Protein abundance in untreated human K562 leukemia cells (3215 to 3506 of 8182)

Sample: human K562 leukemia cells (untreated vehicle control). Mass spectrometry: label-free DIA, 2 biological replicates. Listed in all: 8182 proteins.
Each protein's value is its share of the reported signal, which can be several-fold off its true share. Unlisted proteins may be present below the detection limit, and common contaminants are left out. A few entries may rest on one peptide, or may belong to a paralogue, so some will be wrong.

SWI/SNF-related matrix-associated actin-dependent regulator of chromatin subfamily A member 1 (SMARCA1) [P28370]: 45 ppm; Microtubule-associated protein 1 light chain 3 beta 2 (MAP1LC3B2/MAP1LC3B) [A6NCE7]: 45 ppm; Catenin alpha-1 (CTNNA1) [P35221]: 45 ppm; Argininosuccinate synthase (ASS1) [P00966]: 45 ppm; E3 ubiquitin-protein ligase ARIH2 (ARIH2) [O95376]: 45 ppm; Proline-rich protein 11 (PRR11) [Q96HE9]: 44 ppm; Tight junction protein 2 (TJP2) [Q9UDY2]: 44 ppm; 5'-AMP-activated protein kinase subunit beta-1 (PRKAB1) [Q9Y478]: 44 ppm; Histone-lysine N-methyltransferase EZH2 (EZH2) [Q15910]: 44 ppm; Calcium-binding and coiled-coil domain-containing protein 2 (CALCOCO2) [Q13137]: 44 ppm; Intercellular adhesion molecule 1 (ICAM1) [P05362]: 44 ppm; Pre-B-cell leukemia transcription factor 2 (PBX2) [P40425]: 44 ppm; Calbindin (CALB1) [P05937]: 44 ppm; Cyclin-G-associated kinase (GAK) [O14976]: 44 ppm; Early endosome antigen 1 (EEA1) [Q15075]: 44 ppm; Rieske domain-containing protein (RFESD) [Q8TAC1]: 44 ppm; Leucine zipper protein 1 (LUZP1) [Q86V48]: 44 ppm; Probable cytosolic iron-sulfur protein assembly protein CIAO1 (CIAO1) [O76071]: 44 ppm; tRNA-specific adenosine deaminase 2 (ADAT2) [Q7Z6V5]: 44 ppm; Interleukin-1 receptor-associated kinase 4 (IRAK4) [Q9NWZ3]: 44 ppm; Mitochondrial carnitine/acylcarnitine carrier protein (SLC25A20) [O43772]: 44 ppm.
Transcription initiation factor TFIID subunit 2 (TAF2) [Q6P1X5]: 44 ppm; 28S rRNA (uridine-N(3))-methyltransferase (SPOUT1) [Q5T280]: 44 ppm; Specifically androgen-regulated gene protein (SARG) [Q9BW04]: 44 ppm; Protein Mis18-alpha (MIS18A) [Q9NYP9]: 44 ppm; WASH complex subunit 2C (WASHC2C) [Q9Y4E1]: 44 ppm; A-kinase anchor protein 10, mitochondrial (AKAP10) [O43572]: 44 ppm; Ubiquitin conjugation factor E4 B (UBE4B) [O95155]: 44 ppm; YTH domain-containing family protein 1 (YTHDF1) [Q9BYJ9]: 44 ppm; Pre-B-cell leukemia transcription factor-interacting protein 1 (PBXIP1) [Q96AQ6]: 44 ppm; RANBP2-like and GRIP domain-containing protein 2 (RGPD2) [P0DJD1]: 44 ppm; tRNA (guanine(6)-N(2))-methyltransferase THUMP3 (THUMPD3) [Q9BV44]: 44 ppm; Zinc finger protein 106 (ZNF106) [Q9H2Y7]: 44 ppm; Ras-related protein Rab-10 (RAB10) [P61026]: 44 ppm; Dolichyl-diphosphooligosaccharide--protein glycosyltransferase subunit TUSC3 (TUSC3) [Q13454]: 44 ppm; Cohesin subunit SA-2 (STAG2) [Q8N3U4]: 44 ppm; E3 SUMO-protein ligase ZNF451 (ZNF451) [Q9Y4E5]: 44 ppm; Unconventional myosin-XVIIIb (MYO18B) [Q8IUG5]: 44 ppm; A-kinase anchor protein 11 (AKAP11) [Q9UKA4]: 44 ppm; Transcription initiation factor IIE subunit beta (GTF2E2) [P29084]: 44 ppm; Glycerol-3-phosphate acyltransferase 3 (GPAT3) [Q53EU6]: 44 ppm; CCR4-NOT transcription complex subunit 10 (CNOT10) [Q9H9A5]: 44 ppm.
Stonin-1 (STON1) [Q9Y6Q2]: 44 ppm; Reticulophagy regulator 3 (RETREG3) [Q86VR2]: 44 ppm; ADAMTS-like protein 4 (ADAMTSL4) [Q6UY14]: 44 ppm; E3 ubiquitin-protein ligase TRIM21 (TRIM21) [P19474]: 44 ppm; Tight junction-associated protein 1 (TJAP1) [Q5JTD0]: 44 ppm; RB1-inducible coiled-coil protein 1 (RB1CC1) [Q8TDY2]: 44 ppm; CYFIP-related Rac1 interactor B (CYRIB) [Q9NUQ9]: 44 ppm; Septin-8 (SEPTIN8) [Q92599]: 44 ppm; Coiled-coil domain-containing protein 86 (CCDC86) [Q9H6F5]: 43 ppm; ETS domain-containing transcription factor ERF (ERF) [P50548]: 43 ppm; BRO1 domain-containing protein BROX (BROX) [Q5VW32]: 43 ppm; Serine/threonine-protein phosphatase PP1-gamma catalytic subunit (PPP1CC) [P36873]: 43 ppm; 3-oxoacyl-[acyl-carrier-protein] reductase (CBR4) [Q8N4T8]: 43 ppm; Inosine triphosphate pyrophosphatase (ITPA) [Q9BY32]: 43 ppm; Diacylglycerol kinase epsilon (DGKE) [P52429]: 43 ppm; DCC-interacting protein 13-beta (APPL2) [Q8NEU8]: 43 ppm; Tax1-binding protein 1 (TAX1BP1) [Q86VP1]: 43 ppm; Syntaxin-6 (STX6) [O43752]: 43 ppm; Retinol dehydrogenase 10 (RDH10) [Q8IZV5]: 43 ppm; E3 ubiquitin-protein ligase UHRF1 (UHRF1) [Q96T88]: 43 ppm; Tumor susceptibility gene 101 protein (TSG101) [Q99816]: 43 ppm.
Protein diaphanous homolog 2 (DIAPH2) [O60879]: 43 ppm; Nuclear transcription factor Y subunit gamma (NFYC) [Q13952]: 43 ppm; COP9 signalosome complex subunit 5 (COPS5) [Q92905]: 43 ppm; Store-operated calcium entry-associated regulatory factor (SARAF) [Q96BY9]: 43 ppm; Protein SDA1 homolog (SDAD1) [Q9NVU7]: 43 ppm; RNA 3'-terminal phosphate cyclase (RTCA) [O00442]: 43 ppm; Serine/threonine-protein kinase RIO2 (RIOK2) [Q9BVS4]: 43 ppm; Low-density lipoprotein receptor (LDLR) [P01130]: 43 ppm; BRCA1-A complex subunit RAP80 (UIMC1) [Q96RL1]: 43 ppm; Serine protease HTRA2, mitochondrial (HTRA2) [O43464]: 43 ppm; Alpha-1,3-mannosyl-glycoprotein 2-beta-N-acetylglucosaminyltransferase (MGAT1) [P26572]: 43 ppm; Zinc finger CCHC domain-containing protein 9 (ZCCHC9) [Q8N567]: 43 ppm; Anillin (ANLN) [Q9NQW6]: 43 ppm; Protein mono-ADP-ribosyltransferase PARP4 (PARP4) [Q9UKK3]: 43 ppm; Sideroflexin-1 (SFXN1) [Q9H9B4]: 43 ppm; Endoribonuclease LACTB2 (LACTB2) [Q53H82]: 43 ppm; Jouberin (AHI1) [Q8N157]: 43 ppm; Phenylalanine--tRNA ligase, mitochondrial (FARS2) [O95363]: 43 ppm; Selenoprotein K (SELENOK) [Q9Y6D0]: 43 ppm; SRSF protein kinase 2 (SRPK2) [P78362]: 43 ppm; 26S proteasome non-ATPase regulatory subunit 5 (PSMD5) [Q16401]: 43 ppm.
Pre-mRNA-splicing factor ATP-dependent RNA helicase PRP16 (DHX38) [Q92620]: 43 ppm; MAP kinase-activating death domain protein (MADD) [Q8WXG6]: 43 ppm; Centrosomal protein of 41 kDa (CEP41) [Q9BYV8]: 43 ppm; GRIP and coiled-coil domain-containing protein 1 (GCC1) [Q96CN9]: 43 ppm; Adenine phosphoribosyltransferase (APRT) [P07741]: 43 ppm; NBAS subunit of NRZ tethering complex (NBAS) [A2RRP1]: 43 ppm; Protein arginine N-methyltransferase 3 (PRMT3) [O60678]: 43 ppm; SWI/SNF-related matrix-associated actin-dependent regulator of chromatin subfamily A-like protein 1 (SMARCAL1) [Q9NZC9]: 42 ppm; Serine/threonine-protein phosphatase 1 regulatory subunit 10 (PPP1R10) [Q96QC0]: 42 ppm; Tetratricopeptide repeat protein 38 (TTC38) [Q5R3I4]: 42 ppm; Mitochondrial import inner membrane translocase subunit Tim21 (TIMM21) [Q9BVV7]: 42 ppm; Ankycorbin (RAI14) [Q9P0K7]: 42 ppm; CCR4-NOT transcription complex subunit 3 (CNOT3) [O75175]: 42 ppm; RAC-alpha serine/threonine-protein kinase (AKT1) [P31749]: 42 ppm; Ferry endosomal RAB5 effector complex subunit 3 (FERRY3) [Q9NQ89]: 42 ppm; Lanosterol 14-alpha demethylase (CYP51A1) [Q16850]: 42 ppm; Dysbindin (DTNBP1) [Q96EV8]: 42 ppm; Large ribosomal subunit protein mL45 (MRPL45) [Q9BRJ2]: 42 ppm; U3 small nucleolar ribonucleoprotein protein IMP3 (IMP3) [Q9NV31]: 42 ppm; Bis(monoacylglycero)phosphate synthase CLN5 (CLN5) [O75503]: 42 ppm; REST corepressor 3 (RCOR3) [Q9P2K3]: 42 ppm.
Nicotinate phosphoribosyltransferase (NAPRT) [Q6XQN6]: 42 ppm; Mothers against decapentaplegic homolog 2 (SMAD2) [Q15796]: 42 ppm; F-box-like/WD repeat-containing protein TBL1XR1 (TBL1XR1) [Q9BZK7]: 42 ppm; Sperm-associated antigen 5 (SPAG5) [Q96R06]: 42 ppm; Scavenger receptor class B member 1 (SCARB1) [Q8WTV0]: 42 ppm; Proteasome subunit beta type-4 (PSMB4) [P28070]: 42 ppm; Centrosomal protein of 57 kDa (CEP57) [Q86XR8]: 42 ppm; Integrator complex assembly factor WDR73 (WDR73) [Q6P4I2]: 42 ppm; Nuclear factor 1 A-type (NFIA) [Q12857]: 42 ppm; Protein diaphanous homolog 3 (DIAPH3) [Q9NSV4]: 42 ppm; MOB kinase activator 2 (MOB2) [Q70IA6]: 42 ppm; Cullin-associated NEDD8-dissociated protein 2 (CAND2) [O75155]: 42 ppm; UDP-glucose:glycoprotein glucosyltransferase 2 (UGGT2) [Q9NYU1]: 42 ppm; RAD50-interacting protein 1 (RINT1) [Q6NUQ1]: 42 ppm; Zinc finger protein 841 (ZNF841) [Q6ZN19]: 42 ppm; Serine/threonine-protein kinase TBK1 (TBK1) [Q9UHD2]: 42 ppm; GATA zinc finger domain-containing protein 1 (GATAD1) [Q8WUU5]: 42 ppm; Tetratricopeptide repeat protein 27 (TTC27) [Q6P3X3]: 42 ppm; Carbonic anhydrase 1 (CA1) [P00915]: 42 ppm; SPRY domain-containing protein 4 (SPRYD4) [Q8WW59]: 42 ppm; Trafficking protein particle complex subunit 4 (TRAPPC4) [Q9Y296]: 42 ppm.
N-terminal kinase-like protein (SCYL1) [Q96KG9]: 42 ppm; 2-5A-dependent ribonuclease (RNASEL) [Q05823]: 41 ppm; Myomegalin (PDE4DIP) [Q5VU43]: 41 ppm; Polycomb group RING finger protein 6 (PCGF6) [Q9BYE7]: 41 ppm; Rab GTPase-activating protein 1-like (RABGAP1L) [Q5R372]: 41 ppm; CXXC-type zinc finger protein 1 (CXXC1) [Q9P0U4]: 41 ppm; SWI/SNF-related matrix-associated actin-dependent regulator of chromatin subfamily D member 1 (SMARCD1) [Q96GM5]: 41 ppm; MAP7 domain-containing protein 3 (MAP7D3) [Q8IWC1]: 41 ppm; DNA repair protein complementing XP-C cells (XPC) [Q01831]: 41 ppm; Large ribosomal subunit protein eL36 (RPL36) [Q9Y3U8]: 41 ppm; Stromal membrane-associated protein 1 (SMAP1) [Q8IYB5]: 41 ppm; Kinesin-like protein KIF1B (KIF1B) [O60333]: 41 ppm; Spindlin interactor and repressor of chromatin-binding protein (SPINDOC) [Q9BUA3]: 41 ppm; Transcription initiation factor IIB (GTF2B) [Q00403]: 41 ppm; Zinc finger protein 768 (ZNF768) [Q9H5H4]: 41 ppm; Arf-GAP with coiled-coil, ANK repeat and PH domain-containing protein 2 (ACAP2) [Q15057]: 41 ppm; Cytosolic 5'-nucleotidase 3A (NT5C3A) [Q9H0P0]: 41 ppm; CTTNBP2 N-terminal-like protein (CTTNBP2NL) [Q9P2B4]: 41 ppm; Protein O-mannose kinase (POMK) [Q9H5K3]: 41 ppm; Ankyrin repeat and LEM domain-containing protein 2 (ANKLE2) [Q86XL3]: 41 ppm; Integrator complex subunit 1 (INTS1) [Q8N201]: 41 ppm.
Crooked neck-like protein 1 (CRNKL1) [Q9BZJ0]: 41 ppm; tRNA dimethylallyltransferase (TRIT1) [Q9H3H1]: 41 ppm; NudC domain-containing protein 2 (NUDCD2) [Q8WVJ2]: 41 ppm; Tyrosine-protein kinase transmembrane receptor ROR2 (ROR2) [Q01974]: 41 ppm; Arf-GAP domain and FG repeat-containing protein 1 (AGFG1) [P52594]: 41 ppm; Pyrroline-5-carboxylate reductase 1, mitochondrial (PYCR1) [P32322]: 41 ppm; Alpha-1-syntrophin (SNTA1) [Q13424]: 41 ppm; Serine/threonine-protein phosphatase 6 regulatory ankyrin repeat subunit A (ANKRD28) [O15084]: 41 ppm; Glycoprotein-N-acetylgalactosamine 3-beta-galactosyltransferase 1 (C1GALT1) [Q9NS00]: 41 ppm; Spermatogenesis-associated protein 2 (SPATA2) [Q9UM82]: 41 ppm; Putative RNA polymerase II subunit B1 CTD phosphatase RPAP2 (RPAP2) [Q8IXW5]: 41 ppm; Arginase-2, mitochondrial (ARG2) [P78540]: 41 ppm; Programmed cell death protein 2-like (PDCD2L) [Q9BRP1]: 41 ppm; G patch domain-containing protein 11 (GPATCH11) [Q8N954]: 41 ppm; Carnitine O-palmitoyltransferase 2, mitochondrial (CPT2) [P23786]: 41 ppm; Phosphorylated adapter RNA export protein (PHAX) [Q9H814]: 41 ppm; Telomeric repeat-binding factor 2-interacting protein 1 (TERF2IP) [Q9NYB0]: 41 ppm; PWWP domain-containing DNA repair factor 3A (PWWP3A) [Q2TAK8]: 41 ppm; Epiplakin (EPPK1) [P58107]: 41 ppm; von Willebrand factor A domain-containing protein 5A (VWA5A) [O00534]: 41 ppm; 26S proteasome non-ATPase regulatory subunit 13 (PSMD13) [Q9UNM6]: 41 ppm.
Nucleolar protein 8 (NOL8) [Q76FK4]: 41 ppm; FAD-dependent oxidoreductase domain-containing protein 1 (FOXRED1) [Q96CU9]: 41 ppm; Replication factor C subunit 5 (RFC5) [P40937]: 41 ppm; Oxysterol-binding protein-related protein 8 (OSBPL8) [Q9BZF1]: 41 ppm; Deoxycytidine kinase (DCK) [P27707]: 41 ppm; Oxysterol-binding protein-related protein 11 (OSBPL11) [Q9BXB4]: 41 ppm; Programmed cell death protein 6 (PDCD6) [O75340]: 41 ppm; SOSS complex subunit B2 (NABP1) [Q96AH0]: 41 ppm; KH domain-containing RNA-binding protein QKI (QKI) [Q96PU8]: 41 ppm; 26S proteasome non-ATPase regulatory subunit 6 (PSMD6) [Q15008]: 40 ppm; Rho guanine nucleotide exchange factor 40 (ARHGEF40) [Q8TER5]: 40 ppm; Bromo adjacent homology domain-containing 1 protein (BAHD1) [Q8TBE0]: 40 ppm; Protein disulfide-isomerase A5 (PDIA5) [Q14554]: 40 ppm; FK506-binding protein-like (FKBPL) [Q9UIM3]: 40 ppm; Protein Wiz (WIZ) [O95785]: 40 ppm; Target of Myb1 membrane trafficking protein (TOM1) [O60784]: 40 ppm; Zinc finger CCCH domain-containing protein 3 (ZC3H3) [Q8IXZ2]: 40 ppm; Caspase-6 (CASP6) [P55212]: 40 ppm; Striatin (STRN) [O43815]: 40 ppm; Exocyst complex component 8 (EXOC8) [Q8IYI6]: 40 ppm; High affinity cationic amino acid transporter 1 (SLC7A1) [P30825]: 40 ppm.
Transmembrane protein 209 (TMEM209) [Q96SK2]: 40 ppm; ATP-binding cassette sub-family D member 3 (ABCD3) [P28288]: 40 ppm; Exosome complex component RRP4 (EXOSC2) [Q13868]: 40 ppm; Nondiscriminating glutamyl-tRNA synthetase EARS2, mitochondrial (EARS2) [Q5JPH6]: 40 ppm; Peroxisomal ATPase PEX6 (PEX6) [Q13608]: 40 ppm; Coiled-coil domain-containing protein 93 (CCDC93) [Q567U6]: 40 ppm; Triple functional domain protein (TRIO) [O75962]: 40 ppm; Inositol 1,4,5-trisphosphate-gated calcium channel ITPR1 (ITPR1) [Q14643]: 40 ppm; Mediator of RNA polymerase II transcription subunit 24 (MED24) [O75448]: 40 ppm; Protein downstream neighbor of Son (DONSON) [Q9NYP3]: 40 ppm; Geminin (GMNN) [O75496]: 40 ppm; Dehydrodolichyl diphosphate synthase complex subunit NUS1 (NUS1) [Q96E22]: 40 ppm; Cyclin-dependent kinase 5 (CDK5) [Q00535]: 40 ppm; Zinc finger protein OZF (ZNF146) [Q15072]: 40 ppm; Protein PRR14L (PRR14L) [Q5THK1]: 40 ppm; ATP-binding cassette sub-family F member 3 (ABCF3) [Q9NUQ8]: 40 ppm; Mitogen-activated protein kinase 14 (MAPK14) [Q16539]: 40 ppm; DNA repair protein XRCC1 (XRCC1) [P18887]: 40 ppm; E3 ubiquitin-protein ligase AMFR (AMFR) [Q9UKV5]: 40 ppm; Liprin-beta-1 (PPFIBP1) [Q86W92]: 40 ppm; Leucine carboxyl methyltransferase 1 (LCMT1) [Q9UIC8]: 40 ppm.
Pre-mRNA-splicing regulator WTAP (WTAP) [Q15007]: 40 ppm; Zinc finger CCHC domain-containing protein 3 (ZCCHC3) [Q9NUD5]: 40 ppm; Folylpolyglutamate synthase, mitochondrial (FPGS) [Q05932]: 40 ppm; MAP kinase-activated protein kinase 2 (MAPKAPK2) [P49137]: 40 ppm; Histone deacetylase complex subunit SAP130 (SAP130) [Q9H0E3]: 40 ppm; Cytochrome c oxidase assembly factor 7 (COA7) [Q96BR5]: 40 ppm; Phospholipid-transporting ATPase IF (ATP11B) [Q9Y2G3]: 40 ppm; NADH dehydrogenase [ubiquinone] flavoprotein 2, mitochondrial (NDUFV2) [P19404]: 40 ppm; Ankyrin repeat domain-containing protein 27 (ANKRD27) [Q96NW4]: 40 ppm; H(+)/Cl(-) exchange transporter 5 (CLCN5) [P51795]: 40 ppm; Ras-related protein Rab-21 (RAB21) [Q9UL25]: 40 ppm; Activity-dependent neuroprotector homeobox protein (ADNP) [Q9H2P0]: 40 ppm; TIR domain-containing adapter molecule 1 (TICAM1) [Q8IUC6]: 40 ppm; 3'-5' exoribonuclease 1 (ERI1) [Q8IV48]: 40 ppm; TAF6-like RNA polymerase II p300/CBP-associated factor-associated factor 65 kDa subunit 6L (TAF6L) [Q9Y6J9]: 40 ppm; CCR4-NOT transcription complex subunit 4 (CNOT4) [O95628]: 40 ppm; Pre-mRNA-processing factor 17 (CDC40) [O60508]: 40 ppm; Transportin-2 (TNPO2) [O14787]: 39 ppm; Parkinson disease protein 7 (PARK7) [Q99497]: 39 ppm; Phosphatidylinositol 3-kinase regulatory subunit alpha (PIK3R1) [P27986]: 39 ppm; DNA dC->dU-editing enzyme APOBEC-3B (APOBEC3B) [Q9UH17]: 39 ppm.
Serine/threonine-protein phosphatase 4 regulatory subunit 3A (PPP4R3A) [Q6IN85]: 39 ppm; Proline-rich protein 14 (PRR14) [Q9BWN1]: 39 ppm; FAST kinase domain-containing protein 5, mitochondrial (FASTKD5) [Q7L8L6]: 39 ppm; BCL-6 corepressor-like protein 1 (BCORL1) [Q5H9F3]: 39 ppm; THO complex subunit 7 (THOC7) [Q6I9Y2]: 39 ppm; Large ribosomal subunit protein eL32 (RPL32) [P62910]: 39 ppm; Eukaryotic translation initiation factor 3 subunit K (EIF3K) [Q9UBQ5]: 39 ppm; DnaJ homolog subfamily C member 21 (DNAJC21) [Q5F1R6]: 39 ppm; ATP-dependent clpX-like chaperone, mitochondrial (CLPX) [O76031]: 39 ppm; tRNA-uridine aminocarboxypropyltransferase 1 (DTWD1) [Q8N5C7]: 39 ppm; 6-phosphofructo-2-kinase/fructose-2,6-bisphosphatase 4 (PFKFB4) [Q16877]: 39 ppm; Bromodomain adjacent to zinc finger domain protein 1A (BAZ1A) [Q9NRL2]: 39 ppm; Cell division cycle protein 16 homolog (CDC16) [Q13042]: 39 ppm; E3 SUMO-protein ligase CBX4 (CBX4) [O00257]: 39 ppm; Collectin-11 (COLEC11) [Q9BWP8]: 39 ppm; Thioredoxin-interacting protein (TXNIP) [Q9H3M7]: 39 ppm; Protein phosphatase inhibitor 2 (PPP1R2) [P41236]: 39 ppm; Integrator complex subunit 11 (INTS11) [Q5TA45]: 39 ppm; DNA polymerase delta subunit 3 (POLD3) [Q15054]: 39 ppm; Transcription factor E2F4 (E2F4) [Q16254]: 39 ppm; Alpha-globin transcription factor CP2 (TFCP2) [Q12800]: 39 ppm.
GEM-interacting protein (GMIP) [Q9P107]: 39 ppm; Pre-mRNA-splicing factor 38A (PRPF38A) [Q8NAV1]: 39 ppm; E3 ubiquitin-protein ligase RFWD3 (RFWD3) [Q6PCD5]: 39 ppm; PWWP domain-containing protein 2A (PWWP2A) [Q96N64]: 39 ppm; 7SK snRNA methylphosphate capping enzyme (MEPCE) [Q7L2J0]: 39 ppm; Immunoglobulin superfamily member 8 (IGSF8) [Q969P0]: 39 ppm; Dual specificity protein kinase TTK (TTK) [P33981]: 39 ppm; E3 ubiquitin-protein ligase RNF25 (RNF25) [Q96BH1]: 39 ppm; Proteasome assembly chaperone 2 (PSMG2) [Q969U7]: 39 ppm; Golgi-associated PDZ and coiled-coil motif-containing protein (GOPC) [Q9HD26]: 39 ppm; SUMO-conjugating enzyme UBC9 (UBE2I) [P63279]: 39 ppm; Nuclear factor interleukin-3-regulated protein (NFIL3) [Q16649]: 39 ppm; Tyrosine-protein kinase ABL1 (ABL1) [P00519]: 39 ppm; Transcription initiation factor TFIID subunit 6 (TAF6) [P49848]: 39 ppm; Guanine nucleotide exchange factor for Rab-3A (RAB3IL1) [Q8TBN0]: 39 ppm; Biogenesis of lysosome-related organelles complex 1 subunit 3 (BLOC1S3) [Q6QNY0]: 39 ppm; Zinc finger protein 592 (ZNF592) [Q92610]: 39 ppm; Elongation factor Ts, mitochondrial (TSFM) [P43897]: 39 ppm; Choline kinase alpha (CHKA) [P35790]: 39 ppm; Calcium-independent phospholipase A2-gamma (PNPLA8) [Q9NP80]: 39 ppm; Up-regulator of cell proliferation (URGCP) [Q8TCY9]: 39 ppm.
Junction plakoglobin (JUP) [P14923]: 39 ppm; Arf-GAP with SH3 domain, ANK repeat and PH domain-containing protein 1 (ASAP1) [Q9ULH1]: 39 ppm; Epsin-1 (EPN1) [Q9Y6I3]: 39 ppm; Trimethyllysine dioxygenase, mitochondrial (TMLHE) [Q9NVH6]: 39 ppm; Serine/threonine-protein phosphatase 2A activator (PTPA) [Q15257]: 39 ppm; Striatin-3 (STRN3) [Q13033]: 39 ppm; General transcription factor IIE subunit 1 (GTF2E1) [P29083]: 39 ppm; Protein SSXT (SS18) [Q15532]: 39 ppm; SURP and G-patch domain-containing protein 1 (SUGP1) [Q8IWZ8]: 39 ppm; Succinate--CoA ligase [GDP-forming] subunit beta, mitochondrial (SUCLG2) [Q96I99]: 39 ppm; Nucleolar protein 10 (NOL10) [Q9BSC4]: 39 ppm; Double-strand-break repair protein rad21 homolog (RAD21) [O60216]: 39 ppm; DNA polymerase beta (POLB) [P06746]: 39 ppm; Helicase-like transcription factor (HLTF) [Q14527]: 38 ppm; Proteasome subunit beta type-2 (PSMB2) [P49721]: 38 ppm; Ribonuclease P protein subunit p40 (RPP40) [O75818]: 38 ppm; 3',5'-cyclic-AMP phosphodiesterase 4A (PDE4A) [P27815]: 38 ppm; Stromal membrane-associated protein 2 (SMAP2) [Q8WU79]: 38 ppm; Kelch domain-containing protein 4 (KLHDC4) [Q8TBB5]: 38 ppm.